bioA3 (Beta-alanine-pyruvate transaminase), Rhizobium favelukesii

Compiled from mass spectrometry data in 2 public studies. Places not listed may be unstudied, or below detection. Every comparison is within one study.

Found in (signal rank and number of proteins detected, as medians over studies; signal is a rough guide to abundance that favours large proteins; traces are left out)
cultured cells — rank 200 of 3300 (1 study)

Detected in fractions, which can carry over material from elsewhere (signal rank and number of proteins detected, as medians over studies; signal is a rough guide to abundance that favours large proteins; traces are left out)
cultured cells, cytosol — rank 320 of 1800 (1 study)
cultured cells, culture medium — rank 310 of 1000 (1 study)
cultured cells, membranes — rank 700 of 2800 (1 study)